## Sphinganine 24:0

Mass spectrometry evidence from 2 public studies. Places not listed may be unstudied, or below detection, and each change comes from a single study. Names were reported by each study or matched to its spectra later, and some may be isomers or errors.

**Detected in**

• basal ganglia (Mus musculus) [2 studies]
• cerebellum (Mus musculus) [2 studies]
• cerebral cortex (Mus musculus) [2 studies]
• hippocampus (Mus musculus) [2 studies]
• hypothalamus (Mus musculus) [2 studies]
• midbrain (Mus musculus) [2 studies]
• olfactory bulb (Mus musculus) [2 studies]
• thalamus (Mus musculus) [2 studies]
• medulla (Mus musculus) [1 study]
• pons (Mus musculus) [1 study]